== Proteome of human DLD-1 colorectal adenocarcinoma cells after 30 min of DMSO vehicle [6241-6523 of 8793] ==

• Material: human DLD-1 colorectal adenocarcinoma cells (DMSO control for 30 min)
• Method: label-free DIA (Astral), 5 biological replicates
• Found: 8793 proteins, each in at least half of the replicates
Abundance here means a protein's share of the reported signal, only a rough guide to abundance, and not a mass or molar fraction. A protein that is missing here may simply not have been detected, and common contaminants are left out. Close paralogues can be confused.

AP-5 complex subunit zeta-1 (AP5Z1) [O43299]: 4.9 ppm; TBC1 domain family member 22B (TBC1D22B) [Q9NU19]: 4.9 ppm; TBC1 domain family member 22A (TBC1D22A) [Q8WUA7]: 4.9 ppm; tRNA wybutosine-synthesizing protein 4 (LCMT2) [O60294]: 4.9 ppm; Vesicle-associated membrane protein 4 (VAMP4) [O75379]: 4.9 ppm; S-adenosyl-L-methionine-dependent tRNA 4-demethylwyosine synthase TYW1 (TYW1) [Q9NV66]: 4.9 ppm; tRNA-uridine aminocarboxypropyltransferase 2 (DTWD2) [Q8NBA8]: 4.9 ppm; Uridine-cytidine kinase 1 (UCK1) [Q9HA47]: 4.9 ppm; Methylmalonyl-CoA epimerase, mitochondrial (MCEE) [Q96PE7]: 4.9 ppm; E3 ubiquitin-protein ligase MGRN1 (MGRN1) [O60291]: 4.9 ppm; Protein kish-B (TMEM167B) [Q9NRX6]: 4.9 ppm; Suppressor of tumorigenicity 7 protein (ST7) [Q9NRC1]: 4.9 ppm; Isobutyryl-CoA dehydrogenase, mitochondrial (ACAD8) [Q9UKU7]: 4.9 ppm; Coiled-coil domain-containing protein 117 (CCDC117) [Q8IWD4]: 4.9 ppm; DENN domain-containing protein 11 (DENND11) [A4D1U4]: 4.9 ppm; Zinc finger protein 507 (ZNF507) [Q8TCN5]: 4.9 ppm; Outer kinetochore KNL1 complex subunit KNL1 (KNL1) [Q8NG31]: 4.9 ppm; Basement membrane-specific heparan sulfate proteoglycan core protein (HSPG2) [P98160]: 4.9 ppm; Zinc finger protein 76 (ZNF76) [P36508]: 4.9 ppm, detected in 3 of 5; Vesicle transport protein SFT2B (SFT2D2) [O95562]: 4.9 ppm; Sacsin (SACS) [Q9NZJ4]: 4.9 ppm; Zinc finger protein 460 (ZNF460) [Q14592]: 4.9 ppm; Zinc finger FYVE domain-containing protein 1 (ZFYVE1) [Q9HBF4]: 4.9 ppm.
TRAF-type zinc finger domain-containing protein 1 (TRAFD1) [O14545]: 4.9 ppm; CTD small phosphatase-like protein (CTDSPL) [O15194]: 4.9 ppm; Beta-1,3-glucosyltransferase (B3GLCT) [Q6Y288]: 4.9 ppm; Histone deacetylase 7 (HDAC7) [Q8WUI4]: 4.8 ppm; Phospholipid-transporting ATPase ABCA3 (ABCA3) [Q99758]: 4.8 ppm; N-acetylglucosamine-1-phosphodiester alpha-N-acetylglucosaminidase (NAGPA) [Q9UK23]: 4.8 ppm; Transmembrane protein 161B (TMEM161B) [Q8NDZ6]: 4.8 ppm; Deoxyribonuclease-1-like 1 (DNASE1L1) [P49184]: 4.8 ppm; Immunoglobulin superfamily member 8 (IGSF8) [Q969P0]: 4.8 ppm; DNA-directed RNA polymerase III subunit RPC9 (CRCP) [O75575]: 4.8 ppm; Pleckstrin homology-like domain family A member 1 (PHLDA1) [Q8WV24]: 4.8 ppm; Major facilitator superfamily domain-containing protein 8 (MFSD8) [Q8NHS3]: 4.8 ppm; Phosphatidylinositide phosphatase SAC2 (INPP5F) [Q9Y2H2]: 4.8 ppm; tRNA (cytosine(34)-C(5))-methyltransferase, mitochondrial (NSUN3) [Q9H649]: 4.8 ppm; 1-phosphatidylinositol 4,5-bisphosphate phosphodiesterase delta-3 (PLCD3) [Q8N3E9]: 4.8 ppm; HEAT repeat-containing protein 5A (HEATR5A) [Q86XA9]: 4.8 ppm; WD repeat-containing protein 62 (WDR62) [O43379]: 4.8 ppm; Transcription initiation factor TFIID subunit 12 (TAF12) [Q16514]: 4.8 ppm; Guanine nucleotide-binding protein G(i) subunit alpha-1 (GNAI1) [P63096]: 4.8 ppm; G1/S-specific cyclin-D1 (CCND1) [P24385]: 4.8 ppm; Meiotic nuclear division protein 1 homolog (MND1) [Q9BWT6]: 4.8 ppm; Androgen-induced gene 1 protein (AIG1) [Q9NVV5]: 4.8 ppm; Kelch repeat and BTB domain-containing protein 6 (KBTBD6) [Q86V97]: 4.8 ppm.
Agrin (AGRN) [O00468]: 4.8 ppm; Mitochondrial adenyl nucleotide antiporter SLC25A25 (SLC25A25) [Q6KCM7]: 4.8 ppm; Prostaglandin E synthase (PTGES) [O14684]: 4.8 ppm; Putative ribosome-binding factor A, mitochondrial (RBFA) [Q8N0V3]: 4.8 ppm; AP-4 complex subunit mu-1 (AP4M1) [O00189]: 4.8 ppm; TBC1 domain family member 8B (TBC1D8B) [Q0IIM8]: 4.8 ppm; COX assembly mitochondrial protein homolog (CMC1) [Q7Z7K0]: 4.8 ppm; Aryl hydrocarbon receptor nuclear translocator (ARNT) [P27540]: 4.8 ppm; Hexosaminidase D (HEXD) [Q8WVB3]: 4.8 ppm, detected in 3 of 5; Eukaryotic translation initiation factor 2-alpha kinase 3 (EIF2AK3) [Q9NZJ5]: 4.8 ppm; Oxysterol-binding protein-related protein 2 (OSBPL2) [Q9H1P3]: 4.8 ppm; RELT-like protein 1 (RELL1) [Q8IUW5]: 4.8 ppm; Store-operated calcium entry-associated regulatory factor (SARAF) [Q96BY9]: 4.8 ppm; BCLAF1 and THRAP3 family member 3 (BCLAF3) [A2AJT9]: 4.8 ppm; Ectonucleoside triphosphate diphosphohydrolase 6 (ENTPD6) [O75354]: 4.8 ppm; Protein-lysine N-methyltransferase SMYD4 (SMYD4) [Q8IYR2]: 4.8 ppm; Histone-lysine N-methyltransferase SETMAR (SETMAR) [Q53H47]: 4.7 ppm; [F-actin]-monooxygenase MICAL2 (MICAL2) [O94851]: 4.7 ppm; Zinc finger protein 740 (ZNF740) [Q8NDX6]: 4.7 ppm; Zinc finger protein 574 (ZNF574) [Q6ZN55]: 4.7 ppm; Ubiquitin carboxyl-terminal hydrolase 20 (USP20) [Q9Y2K6]: 4.7 ppm; Major facilitator superfamily domain-containing protein 6 (MFSD6) [Q6ZSS7]: 4.7 ppm; BEN domain-containing protein 3 (BEND3) [Q5T5X7]: 4.7 ppm.
Low-density lipoprotein receptor-related protein 6 (LRP6) [O75581]: 4.7 ppm; Peroxisomal membrane protein PEX13 (PEX13) [Q92968]: 4.7 ppm; Neugrin (NGRN) [Q9NPE2]: 4.7 ppm; Cyclic GMP-AMP phosphodiesterase SMPDL3A (SMPDL3A) [Q92484]: 4.7 ppm; DNA polymerase epsilon subunit 2 (POLE2) [P56282]: 4.7 ppm; Mitochondrial ubiquitin ligase activator of NFKB 1 (MUL1) [Q969V5]: 4.7 ppm; DNA helicase MCM8 (MCM8) [Q9UJA3]: 4.7 ppm; High mobility group protein HMGI-C (HMGA2) [P52926]: 4.7 ppm; Rhomboid-related protein 4 (RHBDD1) [Q8TEB9]: 4.7 ppm; Dehydrogenase/reductase SDR family member 13 (DHRS13) [Q6UX07]: 4.7 ppm; Ubiquitin thioesterase OTU1 (YOD1) [Q5VVQ6]: 4.7 ppm; Metalloproteinase inhibitor 2 (TIMP2) [P16035]: 4.7 ppm; Protein ILRUN (ILRUN) [Q9H6K1]: 4.7 ppm; MAU2 chromatid cohesion factor homolog (MAU2) [Q9Y6X3]: 4.7 ppm; Ligand-dependent nuclear receptor-interacting factor 1 (LRIF1) [Q5T3J3]: 4.7 ppm; Thrombospondin-4 (THBS4) [P35443]: 4.7 ppm; E3 ubiquitin-protein ligase UBR1 (UBR1) [Q8IWV7]: 4.7 ppm; Rho guanine nucleotide exchange factor 17 (ARHGEF17) [Q96PE2]: 4.7 ppm; Claudin-4 (CLDN4) [O14493]: 4.7 ppm; Calsyntenin-1 (CLSTN1) [O94985]: 4.7 ppm; E3 ubiquitin-protein ligase MIB1 (MIB1) [Q86YT6]: 4.7 ppm; TNFAIP3-interacting protein 2 (TNIP2) [Q8NFZ5]: 4.7 ppm; Ubiquitin carboxyl-terminal hydrolase 43 (USP43) [Q70EL4]: 4.6 ppm.
Selenoprotein F (SELENOF) [O60613]: 4.6 ppm; F-box only protein 11 (FBXO11) [Q86XK2]: 4.6 ppm; Peroxisomal ATPase PEX6 (PEX6) [Q13608]: 4.6 ppm; Translation factor GUF1, mitochondrial (GUF1) [Q8N442]: 4.6 ppm; Palmitoyltransferase ZDHHC17 (ZDHHC17) [Q8IUH5]: 4.6 ppm; Phosphatidylinositol 4-phosphate 3-kinase C2 domain-containing subunit beta (PIK3C2B) [O00750]: 4.6 ppm; Beta-1,4-galactosyltransferase 5 (B4GALT5) [O43286]: 4.6 ppm; Transport and Golgi organization protein 6 homolog (TANGO6) [Q9C0B7]: 4.6 ppm; Tetratricopeptide repeat protein 9A (TTC9) [Q92623]: 4.6 ppm; Intraflagellar transport protein 70A (IFT70A) [Q86WT1]: 4.6 ppm; Collagen alpha-1(II) chain (COL2A1) [P02458]: 4.6 ppm; BLOC-1-related complex subunit 5 (BORCS5) [Q969J3]: 4.6 ppm; Synaptotagmin-like protein 1 (SYTL1) [Q8IYJ3]: 4.6 ppm; Integrator complex subunit 15 (INTS15) [Q96N11]: 4.6 ppm; YEATS domain-containing protein 2 (YEATS2) [Q9ULM3]: 4.6 ppm; Transcription elongation factor A protein-like 1 (TCEAL1) [Q15170]: 4.6 ppm; Interleukin-6 receptor subunit beta (IL6ST) [P40189]: 4.6 ppm; Rab11 family-interacting protein 4 (RAB11FIP4) [Q86YS3]: 4.6 ppm; Intraflagellar transport protein 46 homolog (IFT46) [Q9NQC8]: 4.6 ppm; Ubiquitin carboxyl-terminal hydrolase 33 (USP33) [Q8TEY7]: 4.6 ppm; Sorting nexin-16 (SNX16) [P57768]: 4.6 ppm; Trimethyllysine dioxygenase, mitochondrial (TMLHE) [Q9NVH6]: 4.6 ppm; Solute carrier family 66 member 3 (SLC66A3) [Q8N755]: 4.6 ppm.
Triacylglycerol hydrolase DDHD2 (DDHD2) [O94830]: 4.6 ppm; R3H domain-containing protein 4 (R3HDM4) [Q96D70]: 4.6 ppm; D-2-hydroxyglutarate dehydrogenase, mitochondrial (D2HGDH) [Q8N465]: 4.6 ppm; Alpha-catulin (CTNNAL1) [Q9UBT7]: 4.6 ppm; Leucine-rich repeat and calponin homology domain-containing protein 4 (LRCH4) [O75427]: 4.6 ppm; HSPB1-associated protein 1 (HSPBAP1) [Q96EW2]: 4.6 ppm; Fatty acid desaturase 3 (FADS3) [Q9Y5Q0]: 4.6 ppm; 2-(3-amino-3-carboxypropyl)histidine synthase subunit 1 (DPH1) [Q9BZG8]: 4.6 ppm; UL16-binding protein 1 (ULBP1) [Q9BZM6]: 4.6 ppm; Bifunctional 3'-5' exonuclease/ATP-dependent helicase WRN (WRN) [Q14191]: 4.6 ppm; Centromere protein M (CENPM) [Q9NSP4]: 4.6 ppm; Nck-associated protein 5-like (NCKAP5L) [Q9HCH0]: 4.6 ppm; RB1-inducible coiled-coil protein 1 (RB1CC1) [Q8TDY2]: 4.6 ppm; Protein HIRA (HIRA) [P54198]: 4.5 ppm; Ribonuclease 3 (DROSHA) [Q9NRR4]: 4.5 ppm; Transient receptor potential cation channel subfamily M member 4 (TRPM4) [Q8TD43]: 4.5 ppm; Mediator of RNA polymerase II transcription subunit 13-like (MED13L) [Q71F56]: 4.5 ppm; Coiled-coil domain-containing protein 174 (CCDC174) [Q6PII3]: 4.5 ppm; Uncharacterized protein C1orf226 (C1orf226) [A1L170]: 4.5 ppm; M-phase-specific PLK1-interacting protein (MPLKIP) [Q8TAP9]: 4.5 ppm; Rho GTPase-activating protein 29 (ARHGAP29) [Q52LW3]: 4.5 ppm; EEF1A lysine methyltransferase 2 (EEF1AKMT2) [Q5JPI9]: 4.5 ppm; Pleckstrin homology domain-containing family M member 2 (PLEKHM2) [Q8IWE5]: 4.5 ppm.
BTB/POZ domain-containing protein KCTD3 (KCTD3) [Q9Y597]: 4.5 ppm; GPI ethanolamine phosphate transferase 2, catalytic subunit (PIGG) [Q5H8A4]: 4.5 ppm; DNA-binding protein RFXANK (RFXANK) [O14593]: 4.5 ppm; Pleckstrin homology domain-containing family B member 2 (PLEKHB2) [Q96CS7]: 4.5 ppm; Serine/threonine-protein kinase/endoribonuclease IRE1 (ERN1) [O75460]: 4.5 ppm; Spectrin beta chain, erythrocytic (SPTB) [P11277]: 4.5 ppm; Lysosome-associated membrane glycoprotein 3 (LAMP3) [Q9UQV4]: 4.5 ppm; TNF receptor-associated factor 5 (TRAF5) [O00463]: 4.5 ppm; L-fucose kinase (FCSK) [Q8N0W3]: 4.5 ppm; Rho guanine nucleotide exchange factor 40 (ARHGEF40) [Q8TER5]: 4.5 ppm; Zinc finger MYM-type protein 1 (ZMYM1) [Q5SVZ6]: 4.5 ppm; Uncharacterized protein NKAPD1 (NKAPD1) [Q6ZUT1]: 4.5 ppm; Ras-related protein Rab-24 (RAB24) [Q969Q5]: 4.5 ppm; FIGNL1-interacting regulator of recombination and mitosis (FIRRM) [Q9NSG2]: 4.5 ppm; Limb region 1 protein homolog (LMBR1) [Q8WVP7]: 4.5 ppm; Vacuolar protein sorting-associated protein 8 homolog (VPS8) [Q8N3P4]: 4.5 ppm; Insulin receptor (INSR) [P06213]: 4.5 ppm; Progestin and adipoQ receptor family member 4 (PAQR4) [Q8N4S7]: 4.5 ppm; N-chimaerin (CHN1) [P15882]: 4.4 ppm; Stomatin (STOM) [P27105]: 4.4 ppm; Sulfotransferase 1C2 (SULT1C2) [O00338]: 4.4 ppm; Serine/threonine-protein kinase tousled-like 1 (TLK1) [Q9UKI8]: 4.4 ppm; Spatacsin (SPG11) [Q96JI7]: 4.4 ppm.
Protein AF-10 (MLLT10) [P55197]: 4.4 ppm; Cell cycle control protein 50B (TMEM30B) [Q3MIR4]: 4.4 ppm; AP-1 complex subunit sigma-2 (AP1S2) [P56377]: 4.4 ppm; Cysteine and histidine-rich protein 1 (CYHR1) [Q6ZMK1]: 4.4 ppm; PPP2R1A-PPP2R2A-interacting phosphatase regulator 1 (PABIR1) [Q96E09]: 4.4 ppm; F-box/LRR-repeat protein 6 (FBXL6) [Q8N531]: 4.4 ppm; Kinesin-like protein KIF13B (KIF13B) [Q9NQT8]: 4.4 ppm; Peptidyl-glycine alpha-amidating monooxygenase (PAM) [P19021]: 4.4 ppm; Tetratricopeptide repeat protein 7A (TTC7A) [Q9ULT0]: 4.4 ppm; T-complex protein 11-like protein 1 (TCP11L1) [Q9NUJ3]: 4.4 ppm; Kelch repeat and BTB domain-containing protein 7 (KBTBD7) [Q8WVZ9]: 4.4 ppm; Roquin-1 (RC3H1) [Q5TC82]: 4.4 ppm; Epsin-3 (EPN3) [Q9H201]: 4.4 ppm; Septin-5 (SEPTIN5) [Q99719]: 4.4 ppm; Protein PET117 homolog, mitochondrial (PET117) [Q6UWS5]: 4.4 ppm; Lipoyl synthase, mitochondrial (LIAS) [O43766]: 4.4 ppm; Probable ATP-dependent RNA helicase DHX34 (DHX34) [Q14147]: 4.4 ppm; Spindle and centriole-associated protein 1 (SPICE1) [Q8N0Z3]: 4.4 ppm; E3 ubiquitin-protein ligase RNF138 (RNF138) [Q8WVD3]: 4.4 ppm; Ephrin type-A receptor 1 (EPHA1) [P21709]: 4.4 ppm; CST complex subunit CTC1 (CTC1) [Q2NKJ3]: 4.4 ppm; Sentrin-specific protease 6 (SENP6) [Q9GZR1]: 4.4 ppm; Zinc finger protein 48 (ZNF48) [Q96MX3]: 4.3 ppm.
Probable inactive tRNA-specific adenosine deaminase-like protein 3 (ADAT3) [Q96EY9]: 4.3 ppm; Protein fem-1 homolog B (FEM1B) [Q9UK73]: 4.3 ppm; RANBP2-like and GRIP domain-containing protein 5/6 (RGPD5) [Q99666]: 4.3 ppm; Glutaminase liver isoform, mitochondrial (GLS2) [Q9UI32]: 4.3 ppm; Lysine-specific histone demethylase 2 (KDM1B) [Q8NB78]: 4.3 ppm; Cell division cycle 7-related protein kinase (CDC7) [O00311]: 4.3 ppm; BLOC-2 complex member HPS3 (HPS3) [Q969F9]: 4.3 ppm; Fructose-1,6-bisphosphatase 1 (FBP1) [P09467]: 4.3 ppm; 1-phosphatidylinositol 3-phosphate 5-kinase (PIKFYVE) [Q9Y2I7]: 4.3 ppm; Zinc finger protein 689 (ZNF689) [Q96CS4]: 4.3 ppm; Cysteine-rich hydrophobic domain-containing protein 2 (CHIC2) [Q9UKJ5]: 4.3 ppm; Glucose 1,6-bisphosphate synthase (PGM2L1) [Q6PCE3]: 4.3 ppm; Enhancer of polycomb homolog 2 (EPC2) [Q52LR7]: 4.3 ppm; G patch domain-containing protein 1 (GPATCH1) [Q9BRR8]: 4.3 ppm; Ephrin type-B receptor 3 (EPHB3) [P54753]: 4.3 ppm; Small integral membrane protein 13 (SMIM13) [P0DJ93]: 4.3 ppm; Centrosome-associated protein 350 (CEP350) [Q5VT06]: 4.3 ppm; Inositol-trisphosphate 3-kinase C (ITPKC) [Q96DU7]: 4.3 ppm; Discoidin, CUB and LCCL domain-containing protein 2 (DCBLD2) [Q96PD2]: 4.3 ppm; Glucose-induced degradation protein 4 homolog (GID4) [Q8IVV7]: 4.3 ppm; Coiled-coil domain-containing protein 91 (CCDC91) [Q7Z6B0]: 4.3 ppm; G-protein-signaling modulator 2 (GPSM2) [P81274]: 4.3 ppm; BRCA2-interacting transcriptional repressor EMSY (EMSY) [Q7Z589]: 4.3 ppm.
Dual specificity protein phosphatase 14 (DUSP14) [O95147]: 4.3 ppm, detected in 4 of 5; Sorting nexin-11 (SNX11) [Q9Y5W9]: 4.3 ppm; Microtubule-associated tumor suppressor 1 (MTUS1) [Q9ULD2]: 4.3 ppm; Sarcolemmal membrane-associated protein (SLMAP) [Q14BN4]: 4.3 ppm; Rho guanine nucleotide exchange factor 35 (ARHGEF35) [A5YM69]: 4.2 ppm; BRD4-interacting chromatin-remodeling complex-associated protein (BICRA) [Q9NZM4]: 4.2 ppm; Mitochondrial calcium uniporter regulator 1 (MCUR1) [Q96AQ8]: 4.2 ppm; Torsin-4A (TOR4A) [Q9NXH8]: 4.2 ppm; Helicase ARIP4 (RAD54L2) [Q9Y4B4]: 4.2 ppm; Receptor-binding cancer antigen expressed on SiSo cells (EBAG9) [O00559]: 4.2 ppm; E3 ubiquitin-protein ligase pellino homolog 1 (PELI1) [Q96FA3]: 4.2 ppm; Ral GTPase-activating protein subunit alpha-1 (RALGAPA1) [Q6GYQ0]: 4.2 ppm; GEL complex subunit OPTI (RAB5IF) [Q9BUV8]: 4.2 ppm; CDK5 and ABL1 enzyme substrate 1 (CABLES1) [Q8TDN4]: 4.2 ppm; Mitogen-activated protein kinase kinase kinase 2 (MAP3K2) [Q9Y2U5]: 4.2 ppm; Collagen alpha-1(III) chain (COL3A1) [P02461]: 4.2 ppm; HLA class II histocompatibility antigen gamma chain (CD74) [P04233]: 4.2 ppm, detected in 3 of 5; Peptidyl-prolyl cis-trans isomerase FKBP10 (FKBP10) [Q96AY3]: 4.2 ppm; RecQ-mediated genome instability protein 1 (RMI1) [Q9H9A7]: 4.2 ppm; FAST kinase domain-containing protein 3, mitochondrial (FASTKD3) [Q14CZ7]: 4.2 ppm; Calmin (CLMN) [Q96JQ2]: 4.2 ppm; Xylosyltransferase 2 (XYLT2) [Q9H1B5]: 4.2 ppm; CREB-regulated transcription coactivator 1 (CRTC1) [Q6UUV9]: 4.2 ppm.
Patatin-like phospholipase domain-containing protein 4 (PNPLA4) [P41247]: 4.2 ppm; Protein AF1q (MLLT11) [Q13015]: 4.2 ppm; SH3KBP1-binding protein 1 (SHKBP1) [Q8TBC3]: 4.2 ppm; Zinc finger protein 777 (ZNF777) [Q9ULD5]: 4.2 ppm; EVI5-like protein (EVI5L) [Q96CN4]: 4.2 ppm; Large neutral amino acids transporter small subunit 3 (SLC43A1) [O75387]: 4.2 ppm; Prolow-density lipoprotein receptor-related protein 1 (LRP1) [Q07954]: 4.2 ppm; GATOR2 complex protein WDR24 (WDR24) [Q96S15]: 4.2 ppm; Polypeptide N-acetylgalactosaminyltransferase 5 (GALNT5) [Q7Z7M9]: 4.2 ppm; Putative monooxygenase p33MONOX (KIAA1191) [Q96A73]: 4.2 ppm; Gamma-glutamylaminecyclotransferase (GGACT) [Q9BVM4]: 4.2 ppm; Sorting nexin-25 (SNX25) [Q9H3E2]: 4.2 ppm; Intercellular adhesion molecule 2 (ICAM2) [P13598]: 4.2 ppm; Complex I assembly factor TMEM126B, mitochondrial (TMEM126B) [Q8IUX1]: 4.2 ppm; Coordinator of PRMT5 and differentiation stimulator (COPRS) [Q9NQ92]: 4.1 ppm; Histone-lysine N-methyltransferase 2A (KMT2A) [Q03164]: 4.1 ppm; S-phase kinase-associated protein 2 (SKP2) [Q13309]: 4.1 ppm; FK506-binding protein-like (FKBPL) [Q9UIM3]: 4.1 ppm; Protein C3orf33 (C3orf33) [Q6P1S2]: 4.1 ppm; Signal peptide peptidase-like 2B (SPPL2B) [Q8TCT7]: 4.1 ppm; Protein lin-37 homolog (LIN37) [Q96GY3]: 4.1 ppm; E3 ubiquitin-protein ligase ZNRF2 (ZNRF2) [Q8NHG8]: 4.1 ppm; Origin recognition complex subunit 5 (ORC5) [O43913]: 4.1 ppm.
Gamma-tubulin complex component 5 (TUBGCP5) [Q96RT8]: 4.1 ppm; Zinc finger and SCAN domain-containing protein 29 (ZSCAN29) [Q8IWY8]: 4.1 ppm; Alpha-amylase 1B (AMY1B/AMY1C/AMY1A/…) [P0DTE7]: 4.1 ppm; 3'-5' exoribonuclease HELZ2 (HELZ2) [Q9BYK8]: 4.1 ppm; Origin recognition complex subunit 1 (ORC1) [Q13415]: 4.1 ppm; TGF-beta-activated kinase 1 and MAP3K7-binding protein 2 (TAB2) [Q9NYJ8]: 4.1 ppm; Protein EFR3 homolog A (EFR3A) [Q14156]: 4.1 ppm; Homologous-pairing protein 2 homolog (PSMC3IP) [Q9P2W1]: 4.1 ppm; Arf-GAP with dual PH domain-containing protein 1 (ADAP1) [O75689]: 4.1 ppm; Retinoblastoma-like protein 1 (RBL1) [P28749]: 4.1 ppm; 3 beta-hydroxysteroid dehydrogenase type 7 (HSD3B7) [Q9H2F3]: 4.1 ppm; RNA-binding motif, single-stranded-interacting protein 3 (RBMS3) [Q6XE24]: 4.1 ppm; Myoglobin (MB) [P02144]: 4.1 ppm; BTB/POZ domain-containing protein KCTD18 (KCTD18) [Q6PI47]: 4.1 ppm; KICSTOR complex protein ITFG2 (ITFG2) [Q969R8]: 4.1 ppm; Protein phosphatase Slingshot homolog 2 (SSH2) [Q76I76]: 4.1 ppm; Bromodomain and PHD finger-containing protein 3 (BRPF3) [Q9ULD4]: 4.1 ppm; Interferon regulatory factor 5 (IRF5) [Q13568]: 4.1 ppm; Small integral membrane protein 26 (SMIM26) [A0A096LP01]: 4.1 ppm; Meiosis regulator and mRNA stability factor 1 (MARF1) [Q9Y4F3]: 4.1 ppm; Volume-regulated anion channel subunit LRRC8E (LRRC8E) [Q6NSJ5]: 4.1 ppm; Lysine-specific demethylase 5C (KDM5C) [P41229]: 4.1 ppm; Histone-lysine N-methyltransferase SUV39H2 (SUV39H2) [Q9H5I1]: 4.1 ppm.
Zinc finger and BTB domain-containing protein 1 (ZBTB1) [Q9Y2K1]: 4.1 ppm; Tetranectin (CLEC3B) [P05452]: 4.1 ppm; Tetraspanin-9 (TSPAN9) [O75954]: 4 ppm; Protein mab-21-like 4 (MAB21L4) [Q08AI8]: 4 ppm; Uncharacterized protein FAM241A (FAM241A) [Q8N8J7]: 4 ppm; Dol-P-Man:Man(5)GlcNAc(2)-PP-Dol alpha-1,3-mannosyltransferase (ALG3) [Q92685]: 4 ppm; TRAF-interacting protein with FHA domain-containing protein A (TIFA) [Q96CG3]: 4 ppm.